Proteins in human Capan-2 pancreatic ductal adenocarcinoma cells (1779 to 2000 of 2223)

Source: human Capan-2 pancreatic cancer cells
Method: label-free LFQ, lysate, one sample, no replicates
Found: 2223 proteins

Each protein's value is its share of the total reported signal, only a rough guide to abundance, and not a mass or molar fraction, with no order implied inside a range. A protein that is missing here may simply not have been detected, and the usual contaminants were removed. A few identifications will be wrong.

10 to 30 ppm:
Angio-associated migratory cell protein (AAMP) [Q13685]; L-aminoadipate-semialdehyde dehydrogenase-phosphopantetheinyl transferase (AASDHPPT) [Q9NRN7]; ATP-binding cassette sub-family D member 3 (ABCD3) [P28288]; ATP-binding cassette sub-family F member 2 (ABCF2) [Q9UG63]; Acyl-coenzyme A thioesterase 1 (ACOT1/ACOT2) [Q86TX2]; Cytosolic acyl coenzyme A thioester hydrolase (ACOT7/ACOT7L) [O00154]; Beta-centractin (ACTR1B) [P42025]; ADP-dependent glucokinase (ADPGK) [Q9BRR6]; Afadin (AFDN) [P55196]; Mitochondrial inner membrane m-AAA protease component AFG3L2 (AFG3L2) [Q9Y4W6]; Arf-GAP domain and FG repeat-containing protein 1 (AGFG1) [P52594]; Arf-GAP domain and FG repeat-containing protein 2 (AGFG2) [O95081]; Ferroptosis suppressor protein 1 (AIFM2) [Q9BRQ8]; A-kinase anchor protein 8 (AKAP8) [O43823]; Aldehyde dehydrogenase family 3 member A2 (ALDH3A2) [P51648]; AP-1 complex subunit sigma-1A (AP1S1/AP1S2) [P61966]; DNA dC->dU-editing enzyme APOBEC-3C (APOBEC3C) [Q9NRW3].
ADP-ribosylation factor GTPase-activating protein 2 (ARFGAP2) [Q8N6H7]; Rho GTPase-activating protein 12 (ARHGAP12) [Q8IWW6]; ADP-ribosylation factor-like protein 3 (ARL3) [P36405]; Damage-control phosphatase ARMT1 (ARMT1) [Q9H993]; Acid ceramidase (ASAH1) [Q13510]; Argininosuccinate lyase (ASL) [P04424]; Asparagine synthetase [glutamine-hydrolyzing] (ASNS) [P08243]; Argininosuccinate synthase (ASS1) [P00966]; V-type proton ATPase subunit F (ATP6V1F) [Q16864]; V-type proton ATPase subunit H (ATP6V1H) [Q9UI12]; BAR/IMD domain-containing adapter protein 2 (BAIAP2) [Q9UQB8]; Dehydrogenase/reductase SDR family member 6 (BDH2) [Q9BUT1]; Myc box-dependent-interacting protein 1 (BIN1) [O00499]; Ribosome biogenesis protein BMS1 homolog (BMS1) [Q14692]; Protein BRICK1 (BRK1) [Q8WUW1]; Calcium/calmodulin-dependent protein kinase type II subunit delta (CAMK2D) [Q13557]; Histone-arginine methyltransferase CARM1 (CARM1) [Q86X55].
CD44 antigen (CD44) [P16070]; Membrane cofactor protein (CD46) [P15529]; CD99 antigen (CD99) [P14209]; Cyclin-dependent kinase 11B (CDK11B/CDK11A) [P21127]; Cyclin-dependent kinase 2 (CDK2) [P24941]; Cell adhesion molecule CEACAM1 (CEACAM1) [P13688]; Calcium homeostasis endoplasmic reticulum protein (CHERP) [Q8IWX8]; Charged multivesicular body protein 3 (CHMP3) [Q9Y3E7]; Cytosolic iron-sulfur assembly component 2B (CIAO2B) [Q9Y3D0]; Claudin-3 (CLDN3) [O15551]; Methylosome subunit pICln (CLNS1A) [P54105]; N-acylneuraminate cytidylyltransferase (CMAS) [Q8NFW8]; COP9 signalosome complex subunit 5 (COPS5) [Q92905]; COP9 signalosome complex subunit 7b (COPS7B) [Q9H9Q2]; Coronin-7 (CORO7/PAM16) [P57737]; Cytochrome c oxidase assembly protein COX20, mitochondrial (COX20) [Q5RI15]; Cleavage and polyadenylation specificity factor subunit 3 (CPSF3) [Q9UKF6].
Cystatin-C (CST3) [P01034]; Cullin-5 (CUL5) [Q93034]; Cytochrome c (CYCS) [P99999]; Dynactin subunit 3 (DCTN3) [O75935]; Probable ATP-dependent RNA helicase DDX47 (DDX47) [Q9H0S4]; ATP-dependent DNA/RNA helicase DHX36 (DHX36) [Q9H2U1]; Diablo IAP-binding mitochondrial protein (DIABLO) [Q9NR28]; Exosome complex exonuclease RRP44 (DIS3) [Q9Y2L1]; DnaJ homolog subfamily C member 13 (DNAJC13) [O75165]; Zinc finger protein ubi-d4 (DPF2) [Q92785]; Dual specificity protein phosphatase 3 (DUSP3) [P51452]; Endothelin-converting enzyme 1 (ECE1) [P42892]; Egl nine homolog 1 (EGLN1) [Q9GZT9]; ER membrane protein complex subunit 8 (EMC8) [O43402]; Epiplakin (EPPK1) [P58107]; Exocyst complex component 1 (EXOC1) [Q9NV70]; Exocyst complex component 4 (EXOC4) [Q96A65].
Exosome complex component RRP45 (EXOSC9) [Q06265]; FAS-associated factor 1 (FAF1) [Q9UNN5]; Oxaloacetate tautomerase FAHD1, mitochondrial (FAHD1) [Q6P587]; Protein NOXP20 (FAM114A1) [Q8IWE2]; Squalene synthase (FDFT1) [P37268]; pre-rRNA 2'-O-ribose RNA methyltransferase FTSJ3 (FTSJ3) [Q8IY81]; Polypeptide N-acetylgalactosaminyltransferase 3 (GALNT3/GALNT6) [Q14435]; Transcriptional repressor p66-alpha (GATAD2A) [Q86YP4]; Golgi-specific brefeldin A-resistance guanine nucleotide exchange factor 1 (GBF1) [Q92538]; Golgi phosphoprotein 3-like (GOLPH3L) [Q9H4A5]; EKC/KEOPS complex subunit GON7 (GON7) [Q9BXV9]; Gasdermin-D (GSDMD) [P57764]; Glycogen [starch] synthase, muscle (GYS1) [P13807]; Histone H1.10 (H1-10) [Q92522]; Holocytochrome c-type synthase (HCCS) [P53701]; Histone deacetylase 2 (HDAC2) [Q92769]; HEAT repeat-containing protein 1 (HEATR1) [Q9H583].
HIG1 domain family member 1A, mitochondrial (HIGD1A) [Q9Y241]; Adenosine 5'-monophosphoramidase HINT2 (HINT2) [Q9BX68]; Hydroxymethylglutaryl-CoA synthase, cytoplasmic (HMGCS1/HMGCS2) [Q01581]; Heparan sulfate 2-O-sulfotransferase 1 (HS2ST1) [Q7LGA3]; Heat shock 70 kDa protein 4L (HSPA4L) [O95757]; Isocitrate dehydrogenase [NAD] subunit beta, mitochondrial (IDH3B) [O43837]; Inositol monophosphatase 1 (IMPA1) [P29218]; Probable E3 ubiquitin-protein ligase IRF2BPL (IRF2BPL/IRF2BP2) [Q9H1B7]; Integrin beta-5 (ITGB5) [P18084]; Integral membrane protein 2B (ITM2B) [Q9Y287]; Isovaleryl-CoA dehydrogenase, mitochondrial (IVD) [P26440]; ER lumen protein-retaining receptor 2 (KDELR2/KDELR1) [P33947]; Importin subunit alpha-5 (KPNA1) [P52294]; Ragulator complex protein LAMTOR2 (LAMTOR2) [Q9Y2Q5]; Ragulator complex protein LAMTOR4 (LAMTOR4) [Q0VGL1]; La-related protein 7 (LARP7) [Q4G0J3]; LLGL scribble cell polarity complex component 2 (LLGL2) [Q6P1M3].
Protein LRATD2 (LRATD2) [Q96KN1]; Protein LSM14 homolog A (LSM14A) [Q8ND56]; Dual specificity mitogen-activated protein kinase kinase 2 (MAP2K2) [P36507]; Membrane-bound acylglycerophosphatidylinositol O-acyltransferase MBOAT7 (MBOAT7) [Q96N66]; Calcium uniporter protein, mitochondrial (MCU) [Q8NE86]; 7SK snRNA methylphosphate capping enzyme (MEPCE) [Q7L2J0]; Methionine aminopeptidase 2 (METAP2) [P50579]; Methylated-DNA--protein-cysteine methyltransferase (MGMT) [P16455]; MMS19 nucleotide excision repair protein homolog (MMS19) [Q96T76]; MOB-like protein phocein (MOB4) [Q9Y3A3]; Protein LYRIC (MTDH) [Q86UE4]; 5-formyltetrahydrofolate cyclo-ligase (MTHFS) [P49914]; MYG1 exonuclease (MYG1) [Q9HB07]; Nibrin (NBN) [O60934]; Protein NDRG1 (NDRG1) [Q92597]; NADH dehydrogenase [ubiquinone] 1 alpha subcomplex subunit 10, mitochondrial (NDUFA10) [O95299]; NADH dehydrogenase [ubiquinone] 1 alpha subcomplex subunit 13 (NDUFA13) [Q9P0J0].
NADH dehydrogenase [ubiquinone] iron-sulfur protein 8, mitochondrial (NDUFS8) [O00217]; NHL repeat-containing protein 2 (NHLRC2) [Q8NBF2]; Nuclear receptor 2C2-associated protein (NR2C2AP) [Q86WQ0]; Nuclear receptor-binding protein (NRBP1) [Q9UHY1]; Neuropilin-2 (NRP2) [O60462]; N-terminal Xaa-Pro-Lys N-methyltransferase 1 (NTMT1) [Q9BV86]; Cancer-related nucleoside-triphosphatase (NTPCR) [Q9BSD7]; Diphosphoinositol polyphosphate phosphohydrolase 2 (NUDT4) [Q9NZJ9]; Protein numb homolog (NUMB) [P49757]; Nucleoporin NUP35 (NUP35) [Q8NFH5]; Nuclear pore complex protein Nup88 (NUP88) [Q99567]; Protein O-GlcNAcase (OGA) [O60502]; Opioid growth factor receptor (OGFR) [Q9NZT2]; tRNA N6-adenosine threonylcarbamoyltransferase (OSGEP) [Q9NPF4]; Partitioning defective 6 homolog beta (PARD6B/PARD6A/PARD6G) [Q9BYG5]; Protein PBDC1 (PBDC1) [Q9BVG4]; Pyruvate carboxylase, mitochondrial (PC) [P11498].
Ethanolamine-phosphate cytidylyltransferase (PCYT2) [Q99447]; Sister chromatid cohesion protein PDS5 homolog A (PDS5A/PDS5B) [Q29RF7]; Peflin (PEF1) [Q9UBV8]; Glucose 1,6-bisphosphate synthase (PGM2L1) [Q6PCE3]; Phosphatidylinositol 5-phosphate 4-kinase type-2 gamma (PIP4K2C) [Q8TBX8]; Presequence protease, mitochondrial (PITRM1) [Q5JRX3]; Pleckstrin homology domain-containing family A member 6 (PLEKHA6) [Q9Y2H5]; Pleckstrin homology domain-containing family A member 7 (PLEKHA7) [Q6IQ23]; Phosphomannomutase 2 (PMM2/PMM1) [O15305]; Polyribonucleotide nucleotidyltransferase 1, mitochondrial (PNPT1) [Q8TCS8]; DNA-directed RNA polymerase II subunit RPB2 (POLR2B) [P30876]; DNA-directed RNA polymerase II subunit RPB3 (POLR2C) [P19387]; Phosphopantothenate--cysteine ligase (PPCS) [Q9HAB8]; Peptidyl-prolyl cis-trans isomerase C (PPIC) [P45877]; Protein phosphatase 1B (PPM1B) [O75688]; Serine/threonine-protein phosphatase 2A 56 kDa regulatory subunit gamma isoform (PPP2R5C/PPP2R5B) [Q13362]; Serine/threonine-protein phosphatase 4 regulatory subunit 3A (PPP4R3A) [Q6IN85].
Serine/threonine-protein phosphatase 6 regulatory subunit 3 (PPP6R3) [Q5H9R7]; Lysosomal Pro-X carboxypeptidase (PRCP) [P42785]; 5'-AMP-activated protein kinase subunit gamma-1 (PRKAG1/PRKAG2) [P54619]; Protein kinase C iota type (PRKCI) [P41743]; Interferon-inducible double-stranded RNA-dependent protein kinase activator A (PRKRA) [O75569]; U4/U6 small nuclear ribonucleoprotein Prp31 (PRPF31) [Q8WWY3]; Protein PRRC2C (PRRC2C) [Q9Y520]; PC4 and SFRS1-interacting protein (PSIP1) [O75475]; Small ribosomal subunit protein mS39 (PTCD3) [Q96EY7]; Prostaglandin reductase 1 (PTGR1) [Q14914]; Tyrosine-protein phosphatase non-receptor type 12 (PTPN12) [Q05209]; Tyrosine-protein phosphatase non-receptor type 6 (PTPN6) [P29350]; Pituitary tumor-transforming gene 1 protein-interacting protein (PTTG1IP) [P53801]; Glycogen phosphorylase, liver form (PYGL) [P06737]; Partner of Y14 and mago (PYM1) [Q9BRP8]; Sulfhydryl oxidase 2 (QSOX2) [Q6ZRP7]; Rab11 family-interacting protein 1 (RAB11FIP1/RAB11FIP2) [Q6WKZ4].
Ras-related protein Rab-13 (RAB13) [P51153]; Ras-related protein Rab-21 (RAB21) [Q9UL25]; Ras-related protein Rab-35 (RAB35) [Q15286]; Rab3 GTPase-activating protein catalytic subunit (RAB3GAP1) [Q15042]; Splicing factor 45 (RBM17) [Q96I25]; Pre-mRNA-splicing factor RBM22 (RBM22) [Q9NW64]; Sorting and assembly machinery component 50 homolog (SAMM50) [Q9Y512]; Small COPII coat GTPase SAR1B (SAR1B) [Q9Y6B6]; Protein transport protein Sec24B (SEC24B) [O95487]; Pigment epithelium-derived factor (SERPINF1) [P36955]; SHC-transforming protein 1 (SHC1) [P29353]; Mitochondrial dicarboxylate carrier (SLC25A10) [Q9UBX3]; Mitochondrial 2-oxoglutarate/malate carrier protein (SLC25A11) [Q02978]; SWI/SNF complex subunit SMARCC1 (SMARCC1/SARDH) [Q92922]; Survival of motor neuron-related-splicing factor 30 (SMNDC1) [O75940]; Acid sphingomyelinase-like phosphodiesterase 3b (SMPDL3B) [Q92485]; WD40 repeat-containing protein SMU1 (SMU1) [Q2TAY7].
Snurportin-1 (SNUPN) [O95149]; Nuclear autoantigen Sp-100 (SP100/SP140L) [P23497]; Sperm-associated antigen 7 (SPAG7) [O75391]; C-Jun-amino-terminal kinase-interacting protein 4 (SPAG9) [O60271]; Serine palmitoyltransferase 2 (SPTLC2) [O15270]; Signal recognition particle 19 kDa protein (SRP19) [P09132]; Signal recognition particle subunit SRP54 (SRP54) [P61011]; Signal transducing adapter molecule 1 (STAM) [Q92783]; Serine/threonine-protein kinase 26 (STK26) [Q9P289]; Dolichyl-diphosphooligosaccharide--protein glycosyltransferase subunit STT3B (STT3B) [Q8TCJ2]; Tubulin-specific chaperone E (TBCE/CHTF18) [Q15813]; THUMP domain-containing protein 1 (THUMPD1) [Q9NXG2]; Thymocyte nuclear protein 1 (THYN1) [Q9P016]; Mitochondrial import inner membrane translocase subunit TIM44 (TIMM44) [O43615]; Transmembrane protein 43 (TMEM43) [Q9BTV4]; Trafficking protein particle complex subunit 3 (TRAPPC3) [O43617]; Telomerase RNA component interacting RNase (TRIR) [Q9BQ61].
Translin-associated protein X (TSNAX) [Q99598]; Tetraspanin-6 (TSPAN6) [O43657]; Tubulin gamma-1 chain (TUBG1/TUBG2) [P23258]; Ubiquitin-conjugating enzyme E2 H (UBE2H) [P62256]; Ubiquitin-like protein 5 (UBL5) [Q9BZL1]; Nucleolar transcription factor 1 (UBTF) [P17480]; Uridine-cytidine kinase 2 (UCK2) [Q9BZX2]; E3 ubiquitin-protein ligase UHRF1 (UHRF1) [Q96T88]; Cytochrome b-c1 complex subunit 9 (UQCR10) [Q9UDW1]; Ubiquitin carboxyl-terminal hydrolase 10 (USP10) [Q14694]; Ubiquitin carboxyl-terminal hydrolase 47 (USP47) [Q96K76]; Actin nucleation-promoting factor WASL (WASL) [O00401]; WD repeat-containing protein 82 (WDR82) [Q6UXN9]; Serine/threonine-protein kinase WNK1 (WNK1/WNK4/WNK2) [Q9H4A3]; Zinc finger CCCH domain-containing protein 15 (ZC3H15) [Q8WU90]; AN1-type zinc finger protein 6 (ZFAND6/ZFAND5) [Q6FIF0]; Zinc finger RNA-binding protein (ZFR) [Q96KR1].
Zinc finger protein ZPR1 (ZPR1) [O75312].